== Nlrx1 (NLR family member X1) in Mus musculus ==

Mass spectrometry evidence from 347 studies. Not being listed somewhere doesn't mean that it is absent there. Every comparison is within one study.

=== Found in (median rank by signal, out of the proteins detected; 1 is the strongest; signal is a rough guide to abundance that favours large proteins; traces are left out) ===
• colon epithelium (Mus musculus with Citrobacter rodentium) | no. 880 of 6300 (1 study)
• liver-recruited macrophages | no. 860 of 4600 (1 study)
• aorta | no. 860 of 4400 (3 studies, 500 to 2900)
• distal colon | no. 1000 of 6000 (1 study)
• alveolar macrophages | no. 980 of 4000 (1 study)
• heart left ventricle | no. 1100 of 4600 (4 studies, 820 to 1800)
• reprogrammed hepatocytes | no. 1000 of 3800 (1 study)
• diaphragm | no. 1300 of 6100 (1 study)
• tendon | no. 930 of 3000 (2 studies, 140 to 1700)
• triceps brachii muscle | no. 810 of 2000 (1 study)
• hepatocytes | no. 1500 of 7100 (2 studies, 1200 to 1900)
• proximal colon | no. 1400 of 5900 (1 study)
• cardiomyocytes | no. 800 of 1800 (3 studies, 700 to 1400)
• left ventricle | no. 1400 of 4800 (5 studies, 1000 to 2300)
• right ventricle | no. 1400 of 4900 (3 studies, 1300 to 1700)
• subcutaneous adipose tissue | no. 1900 of 8700 (1 study)
• colon epithelial cells | no. 1600 of 5800 (4 studies, 1100 to 1700)
• ileum | no. 1700 of 6100 (1 study)
• heart | no. 1400 of 3900 (29 studies, middle half 1100 to 1600)
• MIN6 cells | no. 2000 of 8300 (1 study)
• thoracic aorta | no. 2000 of 7900 (1 study)
• submandibular gland | no. 1400 of 3900 (1 study)
• blood myeloid cells | no. 1800 of 6000 (1 study)
• spinal cord macrophages | no. 2100 of 8400 (1 study)
• right atrium | no. 1700 of 5500 (2 studies, 1400 to 2000)
• heart infarct border zone | no. 1300 of 2900 (1 study)
• gastrocnemius muscle | no. 1400 of 3800 (4 studies, 1100 to 2000)
• left atrium | no. 1700 of 5300 (2 studies, 1300 to 2100)
• gonadal adipose tissue | no. 1900 of 6400 (1 study)
• visceral adipose tissue | no. 2300 of 8700 (1 study)
• glomeruli | no. 2400 of 9700 (1 study)
• kidney tubules | no. 1900 of 6100 (2 studies, 1600 to 2300)
• bone marrow-derived dendritic cells | no. 1300 of 2600 (1 study)
• C2C12 myotubes | no. 1800 of 5300 (2 studies, 380 to 3300)
• pancreatic islets | no. 2300 of 8400 (3 studies, 1200 to 4000)
• muscle-tendon junction | no. 1500 of 3400 (1 study)
• brown adipose tissue | no. 1800 of 4600 (9 studies, middle half 1200 to 2200)
• adipose tissue | no. 2100 of 6500 (1 study)
• sublingual gland | no. 1600 of 3900 (1 study)
• soleus muscle | no. 1800 of 4800 (5 studies, 1200 to 1800)
• bone marrow-derived dendritic cells (Mus musculus with Murine coronavirus) | no. 1300 of 2600 (1 study)
• naive CD4+ T cells | no. 1800 of 4500 (1 study)
• skeletal muscle | no. 1700 of 3700 (11 studies, middle half 1400 to 2000)
• sperm | no. 1800 of 4200 (3 studies, 1000 to 2600)
• colon absorptive progenitor cells | no. 1100 of 1600 (1 study)
• Hoxb8-derived neutrophils | no. 1700 of 3900 (1 study)
• tibialis anterior muscle | no. 1500 of 3000 (1 study)
• quadriceps muscle | no. 1500 of 3100 (3 studies, 1400 to 1700)
• cortical astrocytes | no. 2300 of 6500 (1 study)
• forebrain | no. 2500 of 7600 (1 study)
• colon (Mus musculus with Citrobacter rodentium) | no. 2000 of 4700 (1 study)
• splenic red pulp macrophages | no. 2300 of 6400 (1 study)
• large intestine | no. 2500 of 7300 (1 study)
• lung neutrophils | no. 1900 of 4000 (2 studies, 1600 to 2200)
• bone marrow | no. 2400 of 6200 (3 studies, 1800 to 3600)
• epididymal white adipose tissue | no. 2300 of 6200 (3 studies, 2200 to 2900)
• synovial fluid cells | no. 1700 of 3100 (1 study)
• muscle | no. 1800 of 3500 (2 studies, 1700 to 1900)
• lung fibroblasts | no. 2600 of 7100 (1 study)
• gonadal white adipocytes | no. 2700 of 7600 (1 study)
• alveolar type 2 cells | no. 1900 of 3700 (1 study)
• sciatic nerve | no. 2600 of 7000 (3 studies, 1300 to 3400)
• spleen | no. 2700 of 7400 (8 studies, middle half 2000 to 3600)
• superior mesenteric artery | no. 1600 of 2400 (1 study)
• AML cells | no. 2400 of 5600 (1 study)
• aortic root | no. 1600 of 2400 (1 study)
• liver | no. 2400 of 5300 (66 studies, middle half 1800 to 2800)
• astrocytes | no. 2700 of 6800 (2 studies, 1800 to 3600)
• liver sinusoidal endothelial cells | no. 2600 of 6500 (1 study)
• brain endothelial cells | no. 2300 of 4900 (4 studies, 1300 to 2800)
• intestinal epithelial cells | no. 2800 of 7300 (1 study)
• kidney | no. 2400 of 5200 (22 studies, middle half 1900 to 2600)
• liver endothelial cells | no. 2100 of 4100 (1 study)
• bone marrow neutrophils | no. 2100 of 4000 (3 studies, 1400 to 2200)
• Hoxb8-derived macrophages | no. 2400 of 5100 (2 studies, 2300 to 2500)
• intestinal crypts | no. 2100 of 3800 (2 studies, 1800 to 2300)
• prefrontal cortex | no. 2700 of 6200 (3 studies, 2100 to 3100)
• preosteoclasts | no. 2600 of 5600 (1 study)
• pericytes | no. 2400 of 5000 (1 study)
• paw skin | no. 2900 of 6900 (2 studies, 2600 to 3200)
• lung | no. 2800 of 6300 (14 studies, middle half 1800 to 3900)
• glomerulus | no. 3000 of 7200 (2 studies, 2700 to 3300)
• calvarial osteoblasts | no. 2500 of 4800 (1 study)
• activated CD4+ T cells | no. 2400 of 4600 (2 studies, 1900 to 3000)
• colon | no. 2400 of 4400 (8 studies, middle half 1600 to 2700)
• peritoneal mast cells | no. 2500 of 4700 (1 study)
• thalamus | no. 3500 of 8800 (1 study)
• subcutaneous white adipose tissue | no. 2900 of 6100 (3 studies, 2000 to 3200)
• hippocampal CA pyramidal cell layer | no. 2300 of 3800 (1 study)
• striatum | no. 3100 of 6500 (5 studies, 410 to 4600)
• Paneth cells (Mus musculus with Salmonella enterica) | no. 2600 of 4600 (1 study)
• bone marrow inflammatory monocytes | no. 3200 of 6700 (1 study)
• kidney glomerulus | no. 3600 of 8800 (1 study)
• T cells | no. 2800 of 5100 (2 studies, 1900 to 3600)
• hypothalamus | no. 3200 of 6600 (2 studies, 3100 to 3300)
• cerebral cortex | no. 3200 of 6700 (8 studies, middle half 2900 to 4100)
• bone marrow monocytes | no. 2500 of 4100 (1 study)
• brain | no. 3000 of 6000 (22 studies, middle half 2700 to 3600)
• CD4+ T cells | no. 3400 of 7200 (4 studies, 2600 to 4700)
• dorsal root ganglion | no. 3500 of 7900 (3 studies, 1300 to 3800)
• small intestine | no. 3100 of 6000 (2 studies, 3100 to 3200)
• pancreas | no. 3500 of 7400 (2 studies, 2200 to 4700)
• cortex | no. 3300 of 6700 (1 study)
• Paneth cells | no. 2700 of 4600 (1 study)
• bone marrow-derived macrophages | no. 3200 of 6300 (6 studies, 2100 to 4000)
• osteoclasts | no. 2400 of 3500 (1 study)
• lung tumor | no. 3000 of 5500 (1 study)
• hippocampus | no. 3200 of 6000 (15 studies, middle half 2600 to 3700)
• peritoneal macrophages | no. 3400 of 6800 (1 study)
• J774A.1 cells | no. 3200 of 5900 (1 study)
• lineage-negative bone marrow cells | no. 2600 of 4000 (1 study)
• dentate gyrus | no. 2900 of 4700 (1 study)
• microglia | no. 3400 of 6700 (6 studies, 2300 to 4800)
• macrophages | no. 3200 of 5500 (2 studies, 3100 to 3300)
• primary hepatocytes | no. 3000 of 4900 (2 studies, 2800 to 3300)
• podocytes | no. 3700 of 7400 (1 study)
• cerebellum | no. 3500 of 6700 (4 studies, 290 to 4300)
• NSC-34 cells | no. 3400 of 6300 (1 study)
• ovary | no. 3600 of 6900 (2 studies, 2700 to 4500)
• nucleus pulposus | no. 2900 of 4300 (1 study)
• cortical GFP-negative cells | no. 3100 of 4700 (1 study)
• tenocytes | no. 3600 of 6200 (1 study)
• hepatoma cells | no. 4300 of 8600 (1 study)
• CD8+ T cells | no. 4100 of 7700 (3 studies, 1900 to 4500)
• peritoneal exudate cells | no. 3200 of 4700 (1 study)
• hippocampal neurons | no. 4200 of 8000 (1 study)
• stomach | no. 4200 of 7700 (3 studies, 2700 to 4400)
• γδT17 cells | no. 3800 of 6100 (1 study)
• embryo head | no. 4300 of 7400 (1 study)
• cultured microglia | no. 4200 of 7000 (1 study)
• RAW264.7 cells | no. 3600 of 5300 (3 studies, 3000 to 4100)
• B16-F10 cells | no. 4300 of 7400 (1 study)
• testis | no. 4700 of 8400 (3 studies, 1600 to 5600)
• forearm bone | no. 4100 of 6400 (1 study)
• retina | no. 4400 of 7300 (1 study)
• fibroblasts | no. 4600 of 7900 (1 study)
• spinal cord stem cell cultures | no. 4600 of 7700 (1 study)
• pelvis | no. 4200 of 6100 (1 study)
• cytotoxic T cells | no. 4400 of 6600 (1 study)
• femur | no. 4300 of 6200 (1 study)
• IMG microglial cells | no. 5300 of 8100 (1 study)
• intestine | no. 5400 of 8000 (1 study)
• primary neurons | no. 5900 of 9200 (1 study)
• blood progenitor cells | no. 5700 of 8300 (1 study)

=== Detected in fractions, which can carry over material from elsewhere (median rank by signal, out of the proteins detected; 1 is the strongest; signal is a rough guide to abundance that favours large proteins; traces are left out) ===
• heart, integral membranes | no. 110 of 1100 (1 study)
• urinary bladder, integral membranes | no. 280 of 1800 (1 study)
• kidney, integral membranes | no. 300 of 1700 (1 study)
• lung, integral membranes | no. 350 of 2200 (1 study)
• skeletal muscle, integral membranes | no. 260 of 1100 (1 study)
• heart, mitochondria | no. 390 of 2500 (2 studies, 320 to 470)
• heart, membranes | no. 580 of 3800 (2 studies, 440 to 720)
• brown adipose tissue, mitochondria | no. 620 of 4300 (1 study)
• liver, mitochondria | no. 450 of 2000 (1 study)
• spleen, integral membranes | no. 540 of 2200 (1 study)
• gastrocnemius muscle, soluble fraction | no. 830 of 4300 (1 study)
• brain, membranes | no. 1000 of 4600 (1 study)
• heart left ventricle, soluble fraction | no. 1200 of 5500 (1 study)
• bone marrow, membranes | no. 1500 of 8500 (1 study)
• liver, cytoplasm | no. 1900 of 6600 (1 study)
• cerebral cortex, synaptoneurosomes | no. 2200 of 8600 (1 study)

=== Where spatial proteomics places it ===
• mitochondrion | liver

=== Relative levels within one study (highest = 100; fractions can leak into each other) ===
• kidney 100, liver 92, brain 57
• kidney 100, lung 22, thymus 5
• heart 100, skeletal muscle 85, gonadal adipose tissue 79, subcutaneous white adipose tissue 77, down to small intestine 40
• fractions of 4T1 cells: 2800 g pellet 100, motile vesicles 91, blebbisomes 81, large extracellular vesicles 24

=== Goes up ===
• Myc knockout vs control, in splenic follicular B cells from mice, sorted and activated in culture with anti-IgM and IL-4 for 24 h: 1.6× (n=3)
• Cmtr1 conditional knockout vs control, in naive CD4 T cells from mouse lymph nodes, FACS sorted and activated for 20 h on plate-bound anti-CD3 and anti-CD28: 1.3× (n=4)
• mTOR inhibitor (5 days) vs normal E4.5, in single pre-implantation mouse embryos: 1.9× (n=4)
• 4 weeks vs 1 week of age, in brain of C57BL/6J mice: 2.4× (n=9)
• CD3/CD28 activation for 48 h vs non-stimulated, empty vector, in primary CD4+ T cells from mice transduced with an empty vector: 1.6× (n=4)
• CMTR1 conditional knockout (Emx1-Cre) vs wild type, in hippocampus of 10-week-old male mice: 1.3× (n=4)
• day 4 neutrophils vs day 0 progenitors, control cells, in neutrophils differentiated from mouse Hoxb8 cells for 4 days vs mouse Hoxb8 cell-derived progenitors, before differentiation: 9.6× (n=3)
• 4 weeks vs 1 week of age, in kidney of C57BL/6J mice: 2.1× (n=10)
• DEN-induced tumor vs saline-treated liver, in mitochondria isolated from liver of adult C3H/HeJ mice: 1.7× (n=8)
• p62 T352A knock-in vs p62 wild type, both with hepatocyte Atg7 knockout, in cytoplasmic fraction of livers from 3-month-old C57BL/6 mice: 2.6×
• 4 weeks vs 1 week of age, in spleen of C57BL/6J mice: 1.7× (n=10)
• cold (5 °C) vs thermoneutral (30 °C), 3 weeks, in subcutaneous white adipose tissue of male C57BL/6J mice: 1.6× (n=5)
• Mov10l1 conditional knockout vs littermate control, in testes of adult mice: 2.5× (n=5)

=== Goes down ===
• activated vs naive, in primary B cells from mouse lymph nodes: quantified only in Naive (n=3)
• LPS and IL-4 (24 h) vs naive, in CD19+ B cells sorted from lymph nodes of adult C57BL/6 mice: 2.7× (n=3)
• TLR9 ligand added vs none, in wild-type B cells stimulated with anti-IgM and anti-CD40, in splenic CD23+ B cells from mice, purified and stimulated in vitro: 1.5× (n=4)
• TLR9 ligand added vs none, in Rock1 knockout B cells stimulated with anti-IgM and anti-CD40, in splenic CD23+ B cells from mice, purified and stimulated in vitro: 1.3× (n=4)
• anti-CD40 (40 h) vs naive, in B cells purified from lymph nodes of adult C57BL/6 mice: 2.7× (n=3)
• anti-IgM (40 h) vs naive, in B cells purified from lymph nodes of adult C57BL/6 mice: 2.2× (n=3)
• anti-IgM + IL-4 (40 h) vs naive, in B cells purified from lymph nodes of adult C57BL/6 mice: 1.5× (n=3)
• CD3/CD28 stimulation for 48 h vs not stimulated, Foxk1 knockout, in CD8+ T cells from wild-type mice: 2.7× (n=4)
• Bud23 knockout (Mck-Cre) vs Cre-negative littermate control, in hearts of 26-day-old Bud23 fl/fl mice: 1.6× (n=3)
• heterozygous Chchd10 mutant knock-in vs wild type, in heart tissue of mice: 2.2× (n=4)
• Slc6a6 (TauT) knockout vs wild type, in Lin-negative leukemia stem cells sorted from spleens of leukemic mice: 1.6× (n=5)
• hepatocyte Tsc1 knockout vs wild type, in livers of adult female mice after 24 h fasting: 1.3× (n=4)
• hepatocyte-specific Atg7 knockout vs control, in cytoplasmic fraction of livers from 3-month-old C57BL/6 mice: 2.3×
• IL-4 vs untreated, in cultured primary mouse mast cells: 1.7× (n=4)
• IgE and IL-4 vs untreated, in cultured primary mouse mast cells: 2× (n=4)
• Ndufs4 knockout vs non-targeting control, in allograft tumors of mouse melanoma cells grown in C57BL/6 mice: 1.5× (n=4)
• Pkp2 conditional knockout vs control, in right ventricle of mice: 1.4× (n=5)
• high-fat diet vs control diet, in visceral white adipose tissue of adult male C57BL/6 mice: 1.6× (n=6)
• high-fat diet in low responders vs control diet, in visceral white adipose tissue of adult male C57BL/6 mice: 1.5× (n=6)

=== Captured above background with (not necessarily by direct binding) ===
• HA ribosome pull-down vs control without HA, sham surgery, in TRAP eluates from hearts of RiboTag mice: 2.2× (n=4)
• SSBP1 antibody vs PABPC1 antibody, in antibody-guided proximity-labeling pull-downs from mouse RAW264.7 macrophage cells: 2.6× (n=3)

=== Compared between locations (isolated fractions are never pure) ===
• MoVes vs large EVs, in extracellular vesicles from mouse 4T1 breast cancer cells: 3.3× higher (n=3)
• GFP-positive interneurons vs GFP-negative cells, both sham, in Mus musculus: 2× higher (n=6)
• distal vs proximal colon epithelium, in Mus musculus: quantified only in distal colon (n=4)
• heart vs skeletal muscle mitochondria, fed, in Mus musculus mitochondria: 2.5× lower (n=5)
• kidney vs brain, in Mus musculus: 1.7× higher (n=2)
• kidney vs brain, in Mus musculus: 1.4× higher (n=2)
• kidney vs liver, ZT4, in Mus musculus nuclear extract: 1.7× lower (n=3)
• liver vs brain, in Mus musculus: 1.6× higher (n=2)
• lung vs kidney, in Mus musculus: 4.7× lower (n=3)
• lung vs liver, ZT7, in Mus musculus nuclear extract: 2.7× higher (n=3)
• sorted mast cells vs total peritoneal exudate cells, in Mus musculus: 2× higher (n=6)